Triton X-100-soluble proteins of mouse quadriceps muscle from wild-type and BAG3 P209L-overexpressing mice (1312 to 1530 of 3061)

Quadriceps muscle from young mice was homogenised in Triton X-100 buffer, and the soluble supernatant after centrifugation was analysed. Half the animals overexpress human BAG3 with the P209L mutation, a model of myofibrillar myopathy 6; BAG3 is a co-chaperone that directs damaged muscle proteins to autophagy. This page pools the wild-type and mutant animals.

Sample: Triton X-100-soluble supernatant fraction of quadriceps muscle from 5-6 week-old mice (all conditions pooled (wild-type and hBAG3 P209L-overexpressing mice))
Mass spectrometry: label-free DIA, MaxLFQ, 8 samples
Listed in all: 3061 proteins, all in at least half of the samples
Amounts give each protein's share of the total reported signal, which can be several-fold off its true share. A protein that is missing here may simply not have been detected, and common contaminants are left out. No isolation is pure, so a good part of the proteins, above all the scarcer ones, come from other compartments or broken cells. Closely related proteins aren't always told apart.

1312. Bpgm (Bisphosphoglycerate mutase)  93 ppm
1313. Thop1 (Thimet oligopeptidase)  93 ppm, usual location: cytoplasm
1314. Tor1b (Torsin-1B)  93 ppm, usual location: endoplasmic reticulum and nucleus
1315. Erp29 (Endoplasmic reticulum resident protein 29)  93 ppm, usual location: endoplasmic reticulum and melanosome
1316. Aldh7a1 (Alpha-aminoadipic semialdehyde dehydrogenase)  92 ppm, usual location: cytoplasm and cytosol
1317. Tsg101 (Tumor susceptibility gene 101 protein)  92 ppm, usual location: cytoplasm and early endosome membrane
1318. Sec23a (Protein transport protein Sec23A)  92 ppm, usual location: cytoplasmic vesicle and copii-coated vesicle membrane
1319. Fitm2 (Acyl-coenzyme A diphosphatase FITM2)  92 ppm, usual location: endoplasmic reticulum
1320. Ube2r2 (Ubiquitin-conjugating enzyme E2 R2)  92 ppm
1321. Sugt1 (Protein SGT1 homolog)  92 ppm, usual location: cytoplasm and nucleus
1322. Arcn1 (Coatomer subunit delta)  92 ppm, usual location: cytoplasm and Golgi
1323. Homer1 (Homer protein homolog 1)  92 ppm, usual location: cytoplasm and postsynaptic density
1324. Fermt3 (Fermitin family homolog 3)  92 ppm, usual location: cell projection and podosome
1325. Fhod1 (FH1/FH2 domain-containing protein 1)  92 ppm, usual location: cytoplasm and cytosol
1326. Arpc1a (Actin-related protein 2/3 complex subunit 1A)  92 ppm, usual location: cytoplasm and cytoskeleton
1327. Stat5b (Signal transducer and activator of transcription 5B)  91 ppm, usual location: cytoplasm and nucleus
1328. Ncam1 (Neural cell adhesion molecule 1)  91 ppm, usual location: cell membrane
1329. Ckap4 (Cytoskeleton-associated protein 4)  91 ppm, usual location: endoplasmic reticulum and cell membrane
1330. Gcdh (Glutaryl-CoA dehydrogenase, mitochondrial)  91 ppm, usual location: mitochondrion
1331. Tns1 (Tensin-1)  91 ppm, usual location: cell surface and cell junction
1332. Eif3m (Eukaryotic translation initiation factor 3 subunit M)  91 ppm, usual location: cytoplasm
1333. Eif3f (Eukaryotic translation initiation factor 3 subunit F)  91 ppm, usual location: cytoplasm
1334. Myl6b (Myosin light chain 6B)  91 ppm
1335. Fxr1 (RNA-binding protein FXR1)  90 ppm, usual location: cytoplasm and cytoplasmic ribonucleoprotein granule
1336. Srsf7 (Serine/arginine-rich splicing factor 7)  90 ppm, usual location: nucleus and cytoplasm
1337. Psmd5 (26S proteasome non-ATPase regulatory subunit 5)  90 ppm
1338. Aldh1l2 (Mitochondrial 10-formyltetrahydrofolate dehydrogenase)  90 ppm, usual location: mitochondrion
1339. Ptrh2 (Peptidyl-tRNA hydrolase 2, mitochondrial)  90 ppm, usual location: mitochondrion
1340. Gsta4 (Glutathione S-transferase A4)  90 ppm, usual location: cytoplasm
1341. Osbp (Oxysterol-binding protein 1)  90 ppm, usual location: cytoplasm and cytosol
1342. Steap3 (Metalloreductase STEAP3)  90 ppm, usual location: endosome membrane
1343. Nqo1 (NAD(P)H dehydrogenase [quinone] 1)  89 ppm, usual location: cytoplasm and cytosol
1344. Dad1 (Dolichyl-diphosphooligosaccharide--protein glycosyltransferase subunit DAD1)  89 ppm, usual location: endoplasmic reticulum
1345. Strap (Serine-threonine kinase receptor-associated protein)  89 ppm, usual location: cytoplasm and nucleus
1346. Ogt (UDP-N-acetylglucosamine--peptide N-acetylglucosaminyltransferase 110 kDa subunit)  89 ppm, usual location: cytoplasm and nucleus
1347. Mbl2 (Mannose-binding protein C)  89 ppm, usual location: secreted
1348. Rmdn1 (Regulator of microtubule dynamics protein 1)  89 ppm, usual location: cytoplasm and cytoskeleton
1349. Dpep1 (Dipeptidase 1)  89 ppm, usual location: apical cell membrane and cell projection
1350. Ostf1 (Osteoclast-stimulating factor 1)  89 ppm, usual location: cytoplasm
1351. Map3k20 (Mitogen-activated protein kinase kinase kinase 20)  89 ppm, usual location: cytoplasm and nucleus
1352. Mapre3 (Microtubule-associated protein RP/EB family member 3)  89 ppm, usual location: cytoplasm and cytoskeleton
1353. Abhd16a (Phosphatidylserine lipase ABHD16A)  89 ppm, usual location: membrane
1354. Ranbp1 (Ran-specific GTPase-activating protein)  89 ppm
1355. Tspan8 (Tetraspanin-8)  89 ppm, usual location: cell membrane
1356. Fkbp2 (Peptidyl-prolyl cis-trans isomerase FKBP2)  89 ppm, usual location: endoplasmic reticulum
1357. Ensa (Alpha-endosulfine)  89 ppm, usual location: cytoplasm
1358. Farsa (Phenylalanine--tRNA ligase alpha subunit)  89 ppm, usual location: cytoplasm
1359. Akr1e2 (1,5-anhydro-D-fructose reductase)  88 ppm, usual location: cytoplasm
1360. Suclg2 (Succinate--CoA ligase [GDP-forming] subunit beta, mitochondrial)  88 ppm, usual location: mitochondrion
1361. Lsm3 (U6 snRNA-associated Sm-like protein LSm3)  88 ppm, usual location: nucleus
1362. Msi2 (RNA-binding protein Musashi homolog 2)  88 ppm, usual location: cytoplasm
1363. Atp13a1 (Endoplasmic reticulum transmembrane helix translocase)  88 ppm, usual location: endoplasmic reticulum
1364. Copb1 (Coatomer subunit beta)  88 ppm, usual location: cytoplasm and Golgi
1365. Stx12 (Syntaxin-12)  88 ppm, usual location: endosome membrane and Golgi
1366. Ak4 (Adenylate kinase 4, mitochondrial)  88 ppm, usual location: mitochondrion
1367. Ap2a2 (AP-2 complex subunit alpha-2)  88 ppm, usual location: cell membrane and membrane
1368. Crot (Peroxisomal carnitine O-octanoyltransferase)  88 ppm, usual location: peroxisome
1369. Gmfb (Glia maturation factor beta)  88 ppm
1370. Q8WUR0 (Protein C19orf12 homolog)  88 ppm, usual location: mitochondrion and endoplasmic reticulum
1371. Ppm1a (Protein phosphatase 1A)  88 ppm, usual location: nucleus and cytoplasm
1372. Ptgis (Prostacyclin synthase)  87 ppm, usual location: endoplasmic reticulum
1373. Mtfp1 (Mitochondrial fission process protein 1)  87 ppm, usual location: mitochondrion
1374. Srpra (Signal recognition particle receptor subunit alpha)  86 ppm, usual location: endoplasmic reticulum
1375. Tmem33 (Transmembrane protein 33)  86 ppm, usual location: endoplasmic reticulum and melanosome
1376. Minpp1 (Multiple inositol polyphosphate phosphatase 1)  86 ppm, usual location: endoplasmic reticulum and secreted
1377. Slc27a1 (Long-chain fatty acid transport protein 1)  86 ppm, usual location: cell membrane and mitochondrion
1378. Eif3i (Eukaryotic translation initiation factor 3 subunit I)  86 ppm, usual location: cytoplasm
1379. Acss1 (Acetyl-coenzyme A synthetase 2-like, mitochondrial)  86 ppm, usual location: mitochondrion
1380. Lnpep (Leucyl-cystinyl aminopeptidase)  86 ppm, usual location: cell membrane and endomembrane system
1381. Slk (STE20-like serine/threonine-protein kinase)  86 ppm, usual location: cytoplasm
1382. Arpc3 (Actin-related protein 2/3 complex subunit 3)  86 ppm, usual location: cytoplasm and cytoskeleton
1383. Agpat1 (1-acyl-sn-glycerol-3-phosphate acyltransferase alpha)  86 ppm, usual location: endoplasmic reticulum
1384. Cnbp (CCHC-type zinc finger nucleic acid binding protein)  86 ppm, usual location: nucleus and cytoplasm
1385. Anp32e (Acidic leucine-rich nuclear phosphoprotein 32 family member E)  86 ppm, usual location: cytoplasm and nucleus
1386. Acaa1a (3-ketoacyl-CoA thiolase A, peroxisomal)  85 ppm, usual location: peroxisome
1387. Tmed2 (Transmembrane emp24 domain-containing protein 2)  85 ppm, usual location: cytoplasmic vesicle membrane and cytoplasmic vesicle
1388. Cisd2 (CDGSH iron-sulfur domain-containing protein 2)  85 ppm, usual location: endoplasmic reticulum and mitochondrion
1389. Mvp (Major vault protein)  85 ppm, usual location: cytoplasm and nucleus
1390. Eppk1/Plec (Epiplakin)  85 ppm, usual location: cytoplasm and cytoskeleton
1391. Tapt1 (Transmembrane anterior posterior transformation protein 1)  85 ppm, usual location: cytoplasm and cytoskeleton
1392. Gc (Vitamin D-binding protein)  85 ppm, usual location: secreted
1393. Memo1 (Protein MEMO1)  85 ppm
1394. Add3 (Gamma-adducin)  85 ppm, usual location: cytoplasm and cytoskeleton
1395. Mars1 (Methionine--tRNA ligase, cytoplasmic)  85 ppm, usual location: cytoplasm and cytosol
1396. Kif5b (Kinesin-1 heavy chain)  84 ppm, usual location: cytoplasm and cytoskeleton
1397. Lamtor2 (Ragulator complex protein LAMTOR2)  84 ppm, usual location: late endosome membrane and lysosome
1398. Carm1 (Histone-arginine methyltransferase CARM1)  84 ppm, usual location: nucleus and cytoplasm
1399. Sdhc (Succinate dehydrogenase cytochrome b560 subunit, mitochondrial)  84 ppm, usual location: mitochondrion
1400. Marcks (Myristoylated alanine-rich C-kinase substrate)  84 ppm, usual location: cell membrane and cytoplasm
1401. Snx12 (Sorting nexin-12)  84 ppm, usual location: membrane
1402. Esyt1 (Extended synaptotagmin-1)  84 ppm, usual location: endoplasmic reticulum and cell membrane
1403. Fam210a (Protein FAM210A)  84 ppm, usual location: membrane and mitochondrion
1404. Kif1c/Kif1b (Kinesin-like protein KIF1C)  84 ppm, usual location: cytoplasm and cytoskeleton
1405. Myl12b/Myl9 (Myosin regulatory light chain 12B)  84 ppm
1406. Eps15 (Epidermal growth factor receptor substrate 15)  84 ppm, usual location: cytoplasm and cell membrane
1407. Bpnt2 (Golgi-resident adenosine 3',5'-bisphosphate 3'-phosphatase)  84 ppm, usual location: Golgi
1408. Cul4b/Cul4a (Cullin-4B)  83 ppm, usual location: cytoplasm and nucleus
1409. Lasp1 (LIM and SH3 domain protein 1)  83 ppm, usual location: cytoplasm and cell cortex
1410. Kctd12 (BTB/POZ domain-containing protein KCTD12)  83 ppm, usual location: presynaptic cell membrane and postsynaptic cell membrane
1411. Pfdn1 (Prefoldin subunit 1)  83 ppm
1412. Hmgcl (Hydroxymethylglutaryl-CoA lyase, mitochondrial)  83 ppm, usual location: mitochondrion and peroxisome
1413. Mrpl24 (Large ribosomal subunit protein uL24m)  83 ppm, usual location: mitochondrion
1414. Iqgap1 (Ras GTPase-activating-like protein IQGAP1)  83 ppm, usual location: cell membrane and nucleus
1415. Aoc3 (Amine oxidase [copper-containing] 3)  83 ppm, usual location: cell membrane
1416. Maob (Amine oxidase [flavin-containing] B)  82 ppm, usual location: mitochondrion
1417. Chchd2 (Coiled-coil-helix-coiled-coil-helix domain-containing protein 2)  82 ppm, usual location: nucleus and mitochondrion
1418. Ptges2 (Prostaglandin E synthase 2)  82 ppm, usual location: Golgi and nucleus
1419. Pfkfb1 (6-phosphofructo-2-kinase/fructose-2,6-bisphosphatase 1)  82 ppm
1420. Tnnt1 (Troponin T, slow skeletal muscle)  82 ppm
1421. Pls3 (Plastin-3)  82 ppm, usual location: cytoplasm
1422. Tomm34 (Mitochondrial import receptor subunit TOM34)  82 ppm, usual location: cytoplasm and mitochondrion
1423. Pafah1b2 (Platelet-activating factor acetylhydrolase IB subunit alpha2)  81 ppm, usual location: cytoplasm
1424. Sdhd (Succinate dehydrogenase [ubiquinone] cytochrome b small subunit, mitochondrial)  81 ppm, usual location: mitochondrion
1425. Vmp1 (Vacuole membrane protein 1)  81 ppm, usual location: endoplasmic reticulum and cell membrane
1426. Gaa (Lysosomal alpha-glucosidase)  81 ppm, usual location: lysosome
1427. Txndc5 (Thioredoxin domain-containing protein 5)  81 ppm, usual location: endoplasmic reticulum
1428. Msra (Mitochondrial peptide methionine sulfoxide reductase)  81 ppm, usual location: mitochondrion and cytoplasm
1429. Eif3h (Eukaryotic translation initiation factor 3 subunit H)  81 ppm, usual location: cytoplasm
1430. Rab12 (Ras-related protein Rab-12)  81 ppm, usual location: recycling endosome membrane and lysosome
1431. Shmt2 (Serine hydroxymethyltransferase, mitochondrial)  81 ppm, usual location: mitochondrion and cytoplasm
1432. Pdcl3 (Phosducin-like protein 3)  81 ppm, usual location: cytoplasm and perinuclear region
1433. Epb41l2 (Band 4.1-like protein 2)  81 ppm, usual location: cytoplasm and cytoskeleton
1434. Purb (Transcriptional regulator protein Pur-beta)  81 ppm, usual location: nucleus
1435. Hikeshi (Protein Hikeshi)  81 ppm, usual location: cytoplasm and cytosol
1436. Spcs3 (Signal peptidase complex subunit 3)  81 ppm, usual location: endoplasmic reticulum
1437. Ruvbl2 (RuvB-like 2)  80 ppm, usual location: nucleus and nucleoplasm
1438. Hint2 (Adenosine 5'-monophosphoramidase HINT2)  80 ppm, usual location: mitochondrion
1439. Ptges3 (Prostaglandin E synthase 3)  80 ppm, usual location: cytoplasm
1440. Rpl32 (Large ribosomal subunit protein eL32)  80 ppm, usual location: cytoplasm
1441. Mrrf (Ribosome-recycling factor, mitochondrial)  80 ppm, usual location: mitochondrion
1442. Uap1l1 (UDP-N-acetylhexosamine pyrophosphorylase-like protein 1)  80 ppm
1443. Ddx19a (ATP-dependent RNA helicase DDX19A)  80 ppm, usual location: cytoplasm and nucleus
1444. mt-Nd2 (NADH-ubiquinone oxidoreductase chain 2)  80 ppm, usual location: mitochondrion
1445. Fkbp4 (Peptidyl-prolyl cis-trans isomerase FKBP4)  80 ppm, usual location: cytoplasm and cytosol
1446. Vps26b (Vacuolar protein sorting-associated protein 26B)  80 ppm, usual location: cytoplasm and membrane
1447. Pals2 (Protein PALS2)  80 ppm, usual location: membrane
1448. Coro1b (Coronin-1B)  79 ppm, usual location: cytoplasm and cytoskeleton
1449. Nomo1 (BOS complex subunit NOMO1)  79 ppm, usual location: endoplasmic reticulum
1450. Ubl4a (Ubiquitin-like protein 4A)  79 ppm, usual location: cytoplasm and cytosol
1451. Hook3 (Protein Hook homolog 3)  79 ppm, usual location: cytoplasm and cytoskeleton
1452. Timm50 (Mitochondrial import inner membrane translocase subunit TIM50)  79 ppm, usual location: mitochondrion
1453. Rhoa (Transforming protein RhoA)  79 ppm, usual location: cell membrane and cytoplasm
1454. Rbm3 (RNA-binding protein 3)  79 ppm, usual location: nucleus and cytoplasm
1455. Rps6ka3 (Ribosomal protein S6 kinase alpha-3)  79 ppm, usual location: nucleus and cytoplasm
1456. Emc4 (ER membrane protein complex subunit 4)  79 ppm, usual location: endoplasmic reticulum
1457. Plg (Plasminogen)  79 ppm, usual location: secreted
1458. Xpnpep1 (Xaa-Pro aminopeptidase 1)  79 ppm, usual location: cytoplasm and cytosol
1459. C2cd2 (C2 domain-containing protein 2)  79 ppm, usual location: membrane
1460. Ufm1 (Ubiquitin-fold modifier 1)  78 ppm, usual location: nucleus and cytoplasm
1461. Pepd (Xaa-Pro dipeptidase)  78 ppm
1462. Lypla2 (Acyl-protein thioesterase 2)  78 ppm, usual location: cytoplasm
1463. Lcp1 (Plastin-2)  78 ppm, usual location: cytoplasm and cytoskeleton
1464. Dynlrb1 (Dynein light chain roadblock-type 1)  78 ppm, usual location: cytoplasm and cytoskeleton
1465. Psap (Prosaposin)  78 ppm, usual location: secreted and lysosome
1466. Nt5dc3 (5'-nucleotidase domain-containing protein 3)  78 ppm
1467. Nudc (Nuclear migration protein nudC)  78 ppm, usual location: cytoplasm and cytoskeleton
1468. Prkag1 (5'-AMP-activated protein kinase subunit gamma-1)  78 ppm
1469. Pdcd6 (Programmed cell death protein 6)  78 ppm, usual location: endoplasmic reticulum and cytoplasmic vesicle
1470. Cpne3 (Copine-3)  78 ppm, usual location: nucleus and cytoplasm
1471. Uchl5 (Ubiquitin carboxyl-terminal hydrolase isozyme L5)  78 ppm, usual location: cytoplasm and nucleus
1472. Sh3glb1 (Endophilin-B1)  77 ppm, usual location: cytoplasm and Golgi
1473. Atp2b1 (Plasma membrane calcium-transporting ATPase 1)  77 ppm, usual location: cell membrane and basolateral cell membrane
1474. Acp6 (Lysophosphatidic acid phosphatase type 6)  77 ppm, usual location: mitochondrion
1475. Eif4e (Eukaryotic translation initiation factor 4E)  77 ppm, usual location: cytoplasm and p-body
1476. Pnp (Purine nucleoside phosphorylase)  77 ppm, usual location: cytoplasm
1477. Tpr (Nucleoprotein TPR)  77 ppm, usual location: nucleus and nuclear pore complex
1478. Anp32b (Acidic leucine-rich nuclear phosphoprotein 32 family member B)  77 ppm, usual location: nucleus
1479. Hspa2 (Heat shock-related 70 kDa protein 2)  77 ppm, usual location: cytoplasm and cytoskeleton
1480. Nono (Non-POU domain-containing octamer-binding protein)  77 ppm, usual location: nucleus and nucleolus
1481. Tmco1 (Calcium load-activated calcium channel)  77 ppm, usual location: endoplasmic reticulum and Golgi
1482. Flnb (Filamin-B)  77 ppm, usual location: cytoplasm and cell cortex
1483. Napg (Gamma-soluble NSF attachment protein)  77 ppm, usual location: membrane and Golgi
1484. Myh11 (Myosin-11)  77 ppm, usual location: melanosome and cytoplasm
1485. Ppp2r5a (Serine/threonine-protein phosphatase 2A 56 kDa regulatory subunit alpha isoform)  77 ppm, usual location: cytoplasm and nucleus
1486. Scn4b (Sodium channel regulatory subunit beta-4)  76 ppm, usual location: cell membrane
1487. Asl (Argininosuccinate lyase)  76 ppm
1488. Vps29 (Vacuolar protein sorting-associated protein 29)  76 ppm, usual location: cytoplasm and membrane
1489. Ctsz (Cathepsin Z)  76 ppm, usual location: lysosome
1490. Serpina1e (Alpha-1-antitrypsin 1-5)  76 ppm, usual location: secreted
1491. Serpina1c (Alpha-1-antitrypsin 1-3)  76 ppm, usual location: secreted
1492. Isoc2a (Isochorismatase domain-containing protein 2A)  76 ppm, usual location: cytoplasm and nucleus
1493. Cutc (Copper homeostasis protein cutC homolog)  76 ppm, usual location: cytoplasm and nucleus
1494. Acly (ATP-citrate synthase)  76 ppm, usual location: cytoplasm and cytosol
1495. Pdk4 ([Pyruvate dehydrogenase (acetyl-transferring)] kinase isozyme 4, mitochondrial)  76 ppm, usual location: mitochondrion
1496. Ist1 (IST1 homolog)  76 ppm, usual location: cytoplasmic vesicle and cytoplasm
1497. Csrp1 (Cysteine and glycine-rich protein 1)  75 ppm, usual location: nucleus
1498. Srprb (Signal recognition particle receptor subunit beta)  75 ppm, usual location: endoplasmic reticulum
1499. Abhd14b (Putative protein-lysine deacylase ABHD14B)  75 ppm, usual location: cytoplasm and nucleus
1500. RtcA (RNA 3'-terminal phosphate cyclase)  75 ppm, usual location: nucleus and nucleoplasm
1501. Kyat3 (Kynurenine--oxoglutarate transaminase 3)  75 ppm
1502. Eif4g3 (Eukaryotic translation initiation factor 4 gamma 3)  75 ppm
1503. Mtpn (Myotrophin)  75 ppm, usual location: cytoplasm and nucleus
1504. Vps25 (Vacuolar protein-sorting-associated protein 25)  75 ppm, usual location: cytoplasm and endosome membrane
1505. Hif1an (Hypoxia-inducible factor 1-alpha inhibitor)  75 ppm, usual location: nucleus and cytoplasm
1506. Dffa (DNA fragmentation factor subunit alpha)  75 ppm, usual location: cytoplasm
1507. Snx2 (Sorting nexin-2)  75 ppm, usual location: early endosome membrane and cell projection
1508. Ap2a1 (AP-2 complex subunit alpha-1)  75 ppm, usual location: cell membrane and membrane
1509. Sub1 (Activated RNA polymerase II transcriptional coactivator p15)  75 ppm, usual location: nucleus
1510. Cul3 (Cullin-3)  75 ppm, usual location: nucleus and Golgi
1511. Tbcb (Tubulin-folding cofactor B)  74 ppm, usual location: cytoplasm and cytoskeleton
1512. Ndufab1 (Acyl carrier protein, mitochondrial)  74 ppm, usual location: mitochondrion
1513. Mettl26 (Methyltransferase-like 26)  74 ppm
1514. Lrrc59 (Leucine-rich repeat-containing protein 59)  74 ppm, usual location: microsome membrane and endoplasmic reticulum
1515. Parp3 (Protein mono-ADP-ribosyltransferase PARP3)  74 ppm, usual location: nucleus and chromosome
1516. Gphn (Gephyrin)  74 ppm, usual location: postsynaptic cell membrane and cell membrane
1517. Hnrnpab (Heterogeneous nuclear ribonucleoprotein A/B)  74 ppm, usual location: nucleus and cytoplasm
1518. Serpina3m (Serine protease inhibitor A3M)  74 ppm, usual location: secreted
1519. Rtn4ip1 (NAD(P)H oxidoreductase RTN4IP1, mitochondrial)  74 ppm, usual location: mitochondrion
1520. Ca1 (Carbonic anhydrase 1)  74 ppm, usual location: cytoplasm
1521. Cand1 (Cullin-associated NEDD8-dissociated protein 1)  73 ppm, usual location: cytoplasm and nucleus
1522. Arfgap2 (ADP-ribosylation factor GTPase-activating protein 2)  73 ppm, usual location: cytoplasm and Golgi
1523. Rpl3l (Large ribosomal subunit protein uL3-like)  73 ppm
1524. Impdh2 (Inosine-5'-monophosphate dehydrogenase 2)  73 ppm, usual location: cytoplasm and nucleus
1525. Ccdc47 (PAT complex subunit CCDC47)  73 ppm, usual location: endoplasmic reticulum and rough endoplasmic reticulum membrane
1526. Atad1 (Outer mitochondrial transmembrane helix translocase)  72 ppm, usual location: mitochondrion and peroxisome
1527. Hdhd5 (Haloacid dehalogenase-like hydrolase domain-containing 5)  72 ppm
1528. Arf6 (ADP-ribosylation factor 6)  72 ppm, usual location: cytoplasm and cytosol
1529. Usp9x (Ubiquitin carboxyl-terminal hydrolase 9X)  72 ppm, usual location: cytoplasm and cytosol
1530. Akap1 (A-kinase anchor protein 1, mitochondrial)  72 ppm, usual location: mitochondrion and endoplasmic reticulum